C30H6.8, protein-disulfide reductase in Caenorhabditis elegans

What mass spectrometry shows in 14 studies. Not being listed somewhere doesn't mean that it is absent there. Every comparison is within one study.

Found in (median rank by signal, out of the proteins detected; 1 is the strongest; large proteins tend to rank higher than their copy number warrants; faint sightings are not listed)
dauer larva | no. 1600 of 3100 (1 study)
whole animal | no. 2400 of 5000 (3 studies, 2300 to 2400)
whole organism | no. 2300 of 4500 (5 studies, 1600 to 2600)
whole body | no. 3000 of 5100 (4 studies, 2600 to 3600)
young adult | no. 3500 of 5400 (1 study)

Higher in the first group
day 5 vs day 1 of adulthood, wild type — whole adult C. elegans worms — 1.6× (n=4)
day 15 vs day 1 of adulthood, wild type — whole adult C. elegans worms — 1.9× (n=4)